Title: Proteome of human NGN2-induced neurons at day 12 compared with parental H9 embryonic stem cells (1 to 444 of 6225)

Expression of the transcription factor NGN2 was switched on with doxycycline in H9 human embryonic stem cells, converting them into induced neurons. This comparison sets whole-cell proteomes at day 12 of conversion against the undifferentiated cells at day 0. The study used these neurons to examine how the endoplasmic reticulum is reshaped, partly by autophagy, as neurons form.

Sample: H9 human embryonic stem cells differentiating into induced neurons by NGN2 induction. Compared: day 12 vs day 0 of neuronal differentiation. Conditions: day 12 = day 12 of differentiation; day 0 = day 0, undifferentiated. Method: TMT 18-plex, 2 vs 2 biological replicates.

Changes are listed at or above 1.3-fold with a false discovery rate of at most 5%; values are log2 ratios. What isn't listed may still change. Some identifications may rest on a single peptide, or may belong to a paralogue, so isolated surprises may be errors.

Of 8551 proteins compared, 3172 were higher and 3053 lower in “day 12” than in “day 0”.

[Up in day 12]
gene,accession,log2_fold_change,same_direction_in
INA,Q16352,+7.9,2/2
ARSF,P54793,+7.9,2/2
B4GALNT1,Q00973,+7.8,2/2
ACTL6B,O94805,+7.6,2/2
CAT,P04040,+7.3,2/2
CDKN2C,P42773,+6.9,2/2
NTRK1,P04629,+6.9,2/2
PDLIM3,Q53GG5,+6.8,2/2
SLC18A3,Q16572,+6.8,2/2
EBF1,Q9UH73,+6.4,2/2
CNTN2,Q02246,+6.3,2/2
NEFL,P07196,+6.3,2/2
BASP1,P80723,+6.1,2/2
P2RX3,P56373,+6.1,2/2
SVOP,Q8N4V2,+6.0,2/2
MVP,Q14764,+6.0,2/2
SMPD3,Q9NY59,+5.9,2/2
SLC17A7,Q9P2U7,+5.9,2/2
EBF3,Q9H4W6,+5.9,2/2
TAGLN3,Q9UI15,+5.8,2/2
POU3F2,P20265,+5.8,2/2
NRP1,O14786,+5.7,2/2
GRK5,P34947,+5.7,2/2
FMN2,Q9NZ56,+5.7,2/2
XKR7,Q5GH72,+5.7,2/2
ELAVL3,Q14576,+5.6,2/2
TGFB2,P61812,+5.6,2/2
HPCA,P84074,+5.6,2/2
NEFM,P07197,+5.5,2/2
STX1A,Q16623,+5.5,2/2
ALDOB,P05062,+5.5,2/2
CHRNB4,P30926,+5.5,2/2
PALMD,Q9NP74,+5.4,2/2
FSD1L,Q9BXM9,+5.4,2/2
DCX,O43602,+5.4,2/2
GALNT9,Q9HCQ5,+5.3,2/2
SYP,P08247,+5.2,2/2
ZEB2,O60315,+5.2,2/2
MPP3,Q13368,+5.1,2/2
EYA4,O95677,+5.1,2/2
CHGB,P05060,+5.1,2/2
CPLX1,O14810,+5.1,2/2
SLC44A3,Q8N4M1,+5.1,2/2
SULT4A1,Q9BR01,+5.0,2/2
GPRIN3,Q6ZVF9,+5.0,2/2
CADM1,Q9BY67,+5.0,2/2
IQSEC3,Q9UPP2,+5.0,2/2
CRACD,Q6ZU35,+5.0,2/2
CNTFR,P26992,+5.0,2/2
MAPT,P10636,+4.9,2/2
NCALD,P61601,+4.9,2/2
SCG2,P13521,+4.9,2/2
PRRT1,Q99946,+4.9,2/2
TRHDE,Q9UKU6,+4.9,2/2
PAX5,Q02548,+4.9,2/2
LDB3,O75112,+4.9,2/2
LCOR,A0A6Q8PGR8,+4.9,2/2
APBB3,O95704,+4.8,2/2
PPP1R9A,Q9ULJ8,+4.8,2/2
DCLK2,Q8N568,+4.8,2/2
ELOVL2,Q9NXB9,+4.8,2/2
SLC8A2,Q9UPR5,+4.8,2/2
GGT5,P36269,+4.8,2/2
KCNH7,Q9NS40,+4.7,2/2
PPP1R18,Q6NYC8,+4.7,2/2
KCNIP4,Q6PIL6,+4.7,2/2
KCNB2,Q92953,+4.7,2/2
ELAVL2,Q12926,+4.7,2/2
PPP1R9B,Q96SB3,+4.7,2/2
KALRN,O60229,+4.7,2/2
NIPSNAP3B,Q9BS92,+4.6,2/2
SDK1,Q7Z5N4,+4.6,2/2
GRM2,Q14416,+4.6,2/2
CHN2,P52757,+4.6,2/2
ODC1,P11926,+4.6,2/2
EYA2,O00167,+4.6,2/2
RAB26,Q9ULW5,+4.5,2/2
RBP1,P09455,+4.5,2/2
ELAVL4,P26378,+4.5,2/2
CLDN5,O00501,+4.5,2/2
RUFY3,Q7L099,+4.5,2/2
PCBP4,P57723,+4.5,2/2
CDKN1B,P46527,+4.5,2/2
CNTN4,Q8IWV2,+4.5,2/2
KCNQ2,O43526,+4.4,2/2
AGT,P01019,+4.4,2/2
NEUROG2,Q9H2A3,+4.4,2/2
DNM1,Q05193,+4.4,2/2
SLITRK1,Q96PX8,+4.4,2/2
SHD,Q96IW2,+4.4,2/2
PHYHIPL,Q96FC7,+4.4,2/2
MAN2B2,Q9Y2E5,+4.4,2/2
TMEM169,Q96HH4,+4.4,2/2
BRSK1,Q8TDC3,+4.3,2/2
BDNF,P23560,+4.3,2/2
CADM3,Q8N126,+4.3,2/2
RIN2,Q8WYP3,+4.3,2/2
TMEM132E,Q6IEE7,+4.3,2/2
AFAP1,Q8N556,+4.3,2/2
PKDCC,Q504Y2,+4.3,2/2
SVIL,O95425,+4.2,2/2
CPLX2,Q6PUV4,+4.2,2/2
APOBEC2,Q9Y235,+4.2,2/2
SCD5,Q86SK9,+4.2,2/2
SNCG,O76070,+4.2,2/2
SRGAP3,O43295,+4.1,2/2
HRC,P23327,+4.1,2/2
EXD3,Q8N9H8,+4.1,2/2
CNTN3,Q9P232,+4.1,2/2
RGS10,O43665,+4.1,2/2
MXRA7,P84157,+4.1,2/2
GSTM3,P21266,+4.1,2/2
NR2F2,P24468,+4.1,2/2
GRIA2,P42262,+4.1,2/2
TPPP3,Q9BW30,+4.1,2/2
MAP6,Q96JE9,+4.1,2/2
THBS3,P49746,+4.1,2/2
NPR2,P20594,+4.1,2/2
PCDH9,Q9HC56,+4.1,2/2
HOMER3,Q9NSC5,+4.1,2/2
VASH1,Q7L8A9,+4.1,2/2
ONECUT1,Q9UBC0,+4.1,2/2
ATP6V1G2,O95670,+4.0,2/2
PPP1R17,O96001,+4.0,2/2
DACH1,Q9UI36,+4.0,2/2
ADGRG1,Q9Y653,+4.0,2/2
CDH15,P55291,+4.0,2/2
PCDH19,Q8TAB3,+4.0,2/2
DISP2,A7MBM2,+4.0,2/2
ZBTB18,Q99592,+4.0,2/2
TENM4,Q6N022,+4.0,2/2
NDRG1,Q92597,+4.0,2/2
SLC22A15,Q8IZD6,+4.0,2/2
PLXNA3,P51805,+4.0,2/2
CASZ1,Q86V15,+3.9,2/2
NECAB2,Q7Z6G3,+3.9,2/2
DPYSL5,Q9BPU6,+3.9,2/2
ATP8A1,Q9Y2Q0,+3.9,2/2
ZEB1,P37275,+3.9,2/2
ACAP3,Q96P50,+3.9,2/2
ABCD2,Q9UBJ2,+3.9,2/2
GAP43,P17677,+3.9,2/2
FBXL16,Q8N461,+3.9,2/2
LMOD1,P29536,+3.8,2/2
CNTNAP2,Q9UHC6,+3.8,2/2
SEMA3C,Q99985,+3.8,2/2
LIMA1,Q9UHB6,+3.8,2/2
GNAZ,P19086,+3.8,2/2
DBN1,Q16643,+3.8,2/2
MTCL3,Q5TF21,+3.8,2/2
GDI1,P31150,+3.8,2/2
PPP1R14A,Q96A00,+3.8,2/2
SLC44A5,Q8NCS7,+3.8,2/2
PRKG1,Q13976,+3.8,2/2
CCDC92,Q53HC0,+3.8,2/2
ARSD,P51689,+3.8,2/2
SHANK3,Q9BYB0,+3.8,2/2
RUNDC3A,Q59EK9,+3.8,2/2
RTN4RL1,Q86UN2,+3.8,2/2
SLC1A4,P43007,+3.8,2/2
ACSF2,Q96CM8,+3.8,2/2
CPE,P16870,+3.8,2/2
AKR1C1,Q04828,+3.7,2/2
GREB1L,Q9C091,+3.7,2/2
TMOD2,Q9NZR1,+3.7,2/2
PPP2R5B,Q15173,+3.7,2/2
CRTAC1,Q9NQ79,+3.7,2/2
GABBR1,Q9UBS5,+3.7,2/2
CNRIP1,Q96F85,+3.7,2/2
NAP1L5,Q96NT1,+3.7,2/2
FAM200B,P0CF97,+3.7,2/2
LRRC24,Q50LG9,+3.7,2/2
STX1B,P61266,+3.7,2/2
INPP1,P49441,+3.7,2/2
DCHS1,Q96JQ0,+3.7,2/2
SRL,Q86TD4,+3.7,2/2
THSD7B,Q9C0I4,+3.7,2/2
GRIA3,P42263,+3.7,2/2
SIPA1L2,Q9P2F8,+3.7,2/2
TRAF3,Q13114,+3.7,2/2
PREX1,Q8TCU6,+3.7,2/2
CNTN1,Q12860,+3.7,2/2
CCDC88B,A6NC98,+3.7,2/2
DCC,P43146,+3.7,2/2
GLIPR2,Q9H4G4,+3.7,2/2
TRIM9,Q9C026,+3.7,2/2
CORO2B,Q9UQ03,+3.6,2/2
PHC2,Q8IXK0,+3.6,2/2
TPPP,O94811,+3.6,2/2
IGFBPL1,Q8WX77,+3.6,2/2
S100A1,P23297,+3.6,2/2
KLHDC8A,Q8IYD2,+3.6,2/2
TP53I11,O14683,+3.6,2/2
RFTN2,Q52LD8,+3.6,2/2
ABHD6,Q9BV23,+3.6,2/2
AGPAT2,O15120,+3.6,2/2
PBLD,P30039,+3.6,2/2
ATP1A3,P13637,+3.6,2/2
ANO8,Q9HCE9,+3.6,2/2
BTBD17,A6NE02,+3.6,2/2
GPCPD1,Q9NPB8,+3.6,2/2
ROBO2,Q9HCK4,+3.6,2/2
GRIK2,Q13002,+3.6,2/2
NRXN2,Q9P2S2,+3.6,2/2
SUSD2,Q9UGT4,+3.6,2/2
DYNC1I1,O14576,+3.6,2/2
NEUROD4,Q9HD90,+3.6,2/2
ATP9A,O75110,+3.6,2/2
STBD1,O95210,+3.5,2/2
PRAF2,O60831,+3.5,2/2
SCRN3,Q0VDG4,+3.5,2/2
ATAT1,Q5SQI0,+3.5,2/2
NR2F1,P10589,+3.5,2/2
SPTBN2,O15020,+3.5,2/2
CCNY,Q8ND76,+3.5,2/2
OTC,P00480,+3.5,2/2
BHMT,Q93088,+3.5,2/2
CD99L2,Q8TCZ2,+3.5,2/2
FOXP2,O15409,+3.5,2/2
ZBTB41,Q5SVQ8,+3.5,2/2

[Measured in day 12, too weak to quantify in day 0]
gene,accession,replicates_detected
ST18,O60284,2/2
CHRNA3,P32297,2/2

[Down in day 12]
gene,protein_id,log2_fold_change,same_direction_in
L1TD1,Q5T7N2,-9.3,2/2
AP1M2,Q9Y6Q5,-8.2,2/2
FAM83G,A6ND36,-8.1,2/2
RBPMS2,Q6ZRY4,-7.6,2/2
CYP2S1,Q96SQ9,-7.3,2/2
CLDN6,P56747,-7.0,2/2
KLHDC7A,Q5VTJ3,-7.0,2/2
CDH3,P22223,-6.9,2/2
ZSCAN10,Q96SZ4,-6.8,2/2
DNMT3B,Q9UBC3,-6.4,2/2
CDH1,P12830,-6.3,2/2
GALNT3,Q14435,-6.3,2/2
ANOS1,P23352,-6.2,2/2
TAGLN,Q01995,-6.0,2/2
C6orf132,Q5T0Z8,-6.0,2/2
VRTN,Q9H8Y1,-5.9,2/2
PYCARD,Q9ULZ3,-5.9,2/2
OCLN,Q16625,-5.9,2/2
EPCAM,P16422,-5.8,2/2
GSDMD,P57764,-5.7,2/2
RAB17,Q9H0T7,-5.6,2/2
AK4,P27144,-5.5,2/2
DPPA4,Q7L190,-5.5,2/2
ITGB5,P18084,-5.5,2/2
IFITM3,Q01628,-5.4,2/2
F11R,Q9Y624,-5.4,2/2
MAT1A,Q00266,-5.3,2/2
CCDC141,Q6ZP82,-5.3,2/2
ELMO3,Q96BJ8,-5.3,2/2
MAP7,Q14244,-5.3,2/2
LIN28A,Q9H9Z2,-5.3,2/2
ARHGEF16,Q5VV41,-5.3,2/2
ARAP3,Q8WWN8,-5.2,2/2
RARRES2,Q99969,-5.2,2/2
FAM83F,Q8NEG4,-5.2,2/2
SLC1A3,P43003,-5.2,2/2
MGST1,P10620,-5.1,2/2
FBLIM1,Q8WUP2,-5.0,2/2
CNN1,P51911,-5.0,2/2
GAL,P22466,-5.0,2/2
SLC38A2,Q96QD8,-5.0,2/2
DSG2,Q14126,-5.0,2/2
EPHA1,P21709,-5.0,2/2
FGFBP3,Q8TAT2,-5.0,2/2
PTGIS,Q16647,-4.9,2/2
MMP25,Q9NPA2,-4.9,2/2
GULP1,Q9UBP9,-4.8,2/2
PIPOX,Q9P0Z9,-4.8,2/2
COL18A1,P39060,-4.8,2/2
ITGA6,P23229,-4.8,2/2
SPINT1,O43278,-4.8,2/2
SMPDL3B,Q92485,-4.8,2/2
PRSS8,Q16651,-4.8,2/2
GJA1,P17302,-4.8,2/2
RAB19,A4D1S5,-4.7,2/2
KDR,P35968,-4.7,2/2
IGSF1,Q8N6C5,-4.7,2/2
ERBB3,P21860,-4.7,2/2
LSR,Q86X29,-4.7,2/2
SORL1,Q92673,-4.7,2/2
CD74,P04233,-4.6,2/2
ESRP1,Q6NXG1,-4.6,2/2
APOBEC3B,Q9UH17,-4.6,2/2
TC2N,Q8N9U0,-4.6,2/2
PAWR,Q96IZ0,-4.6,2/2
TRIP6,Q15654,-4.6,2/2
POLR3G,O15318,-4.6,2/2
PPL,O60437,-4.6,2/2
TPM1,P09493,-4.6,2/2
TDRP,Q86YL5,-4.6,2/2
ALPL,P05186,-4.5,2/2
ITPR3,Q14573,-4.5,2/2
RPL22L1,Q6P5R6,-4.5,2/2
LRRC8E,Q6NSJ5,-4.5,2/2
PRR5-ARHGAP8,B1AHC4,-4.5,2/2
BAIAP2L1,Q9UHR4,-4.5,2/2
SALL2,Q9Y467,-4.4,2/2
PLXDC2,Q6UX71,-4.4,2/2
CAPN6,Q9Y6Q1,-4.4,2/2
PRDM14,Q9GZV8,-4.4,2/2
EIF4E1B,A6NMX2,-4.4,2/2
MID1IP1,Q9NPA3,-4.4,2/2
PSMB8,P28062,-4.4,2/2
SFRP2,Q96HF1,-4.3,2/2
LRATD2,Q96KN1,-4.3,2/2
LCP1,P13796,-4.3,2/2
PODXL,O00592,-4.3,2/2
SLC7A3,Q8WY07,-4.3,2/2
PLEKHG4B,Q96PX9,-4.2,2/2
SNTB1,Q13884,-4.2,2/2
LEFTY2,O00292,-4.2,2/2
SYT6,Q5T7P8,-4.2,2/2
CD9,P21926,-4.1,2/2
GAL3ST3,Q96A11,-4.1,2/2
SHANK2,Q9UPX8,-4.1,2/2
SNAP23,O00161,-4.1,2/2
TOR4A,Q9NXH8,-4.1,2/2
ANXA3,P12429,-4.1,2/2
FRAS1,Q86XX4,-4.1,2/2
SEL1L3,Q68CR1,-4.1,2/2
ANXA1,P04083,-4.1,2/2
COMT,P21964,-4.1,2/2
PROM1,O43490,-4.1,2/2
SLC6A6,P31641,-4.1,2/2
SLC2A1,P11166,-4.1,2/2
CHLSN,Q9BRJ6,-4.1,2/2
VLDLR,P98155,-4.1,2/2
LCK,P06239,-4.0,2/2
GLT8D2,Q9H1C3,-4.0,2/2
PACSIN3,Q9UKS6,-4.0,2/2
S100A4,P26447,-4.0,2/2
ARHGEF39,Q8N4T4,-4.0,2/2
SARG,Q9BW04,-3.9,2/2
PROCR,Q9UNN8,-3.9,2/2
FAM83D,Q9H4H8,-3.9,2/2
TAP2,Q03519,-3.9,2/2
KIF1C,O43896,-3.9,2/2
SLFN13,Q68D06,-3.8,2/2
ERBB2,P04626,-3.8,2/2
HSD11B2,P80365,-3.7,2/2
CAVIN3,Q969G5,-3.7,2/2
IRF6,O14896,-3.7,2/2
GFPT2,O94808,-3.7,2/2
HDAC7,Q8WUI4,-3.7,2/2
NIBAN1,Q9BZQ8,-3.7,2/2
HMMR,O75330,-3.7,2/2
TRIM22,Q8IYM9,-3.7,2/2
UPP1,Q16831,-3.7,2/2
APOL2,Q9BQE5,-3.6,2/2
PARP14,Q460N5,-3.6,2/2
MAP3K6,O95382,-3.6,2/2
L1RE1,Q9UN81,-3.6,2/2
ARFIP1,P53367,-3.6,2/2
TNK1,Q13470,-3.6,2/2
TAPBP,O15533,-3.6,2/2
LDB2,O43679,-3.6,2/2
ST14,Q9Y5Y6,-3.6,2/2
ISG15,P05161,-3.6,2/2
FHIP1A,Q05DH4,-3.6,2/2
RHBDF2,Q6PJF5,-3.6,2/2
NAGS,Q8N159,-3.6,2/2
CXADR,P78310,-3.6,2/2
HOOK1,Q9UJC3,-3.5,2/2
ITM2C,Q9NQX7,-3.5,2/2
STXBP2,Q15833,-3.5,2/2
PACSIN1,Q9BY11,-3.5,2/2
LLGL2,Q6P1M3,-3.5,2/2
PRKCH,P24723,-3.5,2/2
P3H2,Q8IVL5,-3.5,2/2
DUSP6,Q16828,-3.5,2/2
CARMIL1,Q5VZK9,-3.5,2/2
WWTR1,Q9GZV5,-3.5,2/2
LAD1,O00515,-3.5,2/2
RASGRP2,Q7LDG7,-3.5,2/2
NTS,P30990,-3.5,2/2
PCDH18,Q9HCL0,-3.5,2/2
SH3D19,Q5HYK7,-3.5,2/2
NLRP2,Q9NX02,-3.5,2/2
PTPN14,Q15678,-3.4,2/2
RIPOR2,Q9Y4F9,-3.4,2/2
UGT3A2,Q3SY77,-3.4,2/2
NOTCH3,Q9UM47,-3.4,2/2
CNN2,Q99439,-3.4,2/2
CA14,Q9ULX7,-3.4,2/2
PCDH1,Q08174,-3.4,2/2
CAPG,P40121,-3.4,2/2
RHPN2,Q8IUC4,-3.4,2/2
HTATIP2,Q9BUP3,-3.4,2/2
STX3,Q13277,-3.4,2/2
IFRD2,Q12894,-3.4,2/2
AGMAT,Q9BSE5,-3.4,2/2
CNKSR1,Q969H4,-3.3,2/2
FLNA,P21333,-3.3,2/2
SEPTIN10,Q9P0V9,-3.3,2/2
SLC2A3,P11169,-3.3,2/2
IMPA2,O14732,-3.3,2/2
ESPL1,Q14674,-3.3,2/2
CCDC61,Q9Y6R9,-3.3,2/2
CA2,P00918,-3.3,2/2
FREM2,Q5SZK8,-3.3,2/2
CD109,Q6YHK3,-3.3,2/2
FHOD1,Q9Y613,-3.3,2/2
SLC19A2,O60779,-3.2,2/2
HPDL,Q96IR7,-3.2,2/2
KIF20B,Q96Q89,-3.2,2/2
SYDE1,Q6ZW31,-3.2,2/2
CDCP1,Q9H5V8,-3.2,2/2
PTPRZ1,P23471,-3.2,2/2
GPATCH4,Q5T3I0,-3.2,2/2
FADS3,Q9Y5Q0,-3.2,2/2
HLA-C,P10321,-3.2,2/2
CDCA7L,Q96GN5,-3.2,2/2
TK1,P04183,-3.2,2/2
SALL4,Q9UJQ4,-3.2,2/2
PCSK9,Q8NBP7,-3.2,2/2
RBM47,A0AV96,-3.2,2/2
AURKA,O14965,-3.1,2/2
FKBP11,Q9NYL4,-3.1,2/2
COL14A1,Q05707,-3.1,2/2
RND3,P61587,-3.1,2/2
SLC27A2,O14975,-3.1,2/2
CASP8,Q14790,-3.1,2/2
CDC42BPG,Q6DT37,-3.1,2/2
FAR2,Q96K12,-3.1,2/2
EPPK1,P58107,-3.1,2/2
WWC2,Q6AWC2,-3.1,2/2
KDF1,Q8NAX2,-3.1,2/2
ARHGAP27,Q6ZUM4,-3.1,2/2
FLT1,P17948,-3.1,2/2
ANXA2,P07355,-3.1,2/2
ATP2A3,Q93084,-3.1,2/2
STK26,Q9P289,-3.1,2/2
TOP2A,P11388,-3.1,2/2
LRRN1,Q6UXK5,-3.0,2/2
TNFAIP2,Q03169,-3.0,2/2
APOBEC3C,Q9NRW3,-3.0,2/2
SOX2,P48431,-3.0,2/2
VCAN,P13611,-3.0,2/2
ZC3HAV1,Q7Z2W4,-3.0,2/2

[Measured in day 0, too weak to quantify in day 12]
gene_name,accession,replicates_detected
IDO1,P14902,2/2
LARGE2,Q8N3Y3,2/2
MARVELD3,Q96A59,2/2

By day 12, cytoskeletal proteins of neurons, including neurofilament light and medium chains, alpha-internexin and BASP1, are among the most increased, together with the vesicular glutamate transporter VGLUT1. On the other side, stem-cell proteins such as L1TD1, DNMT3B and DPPA4 decrease strongly. Epithelial junction components (E-cadherin, occludin, JAM-A, EpCAM) also decrease, consistent with the loss of the epithelial-like colony organisation of stem cells.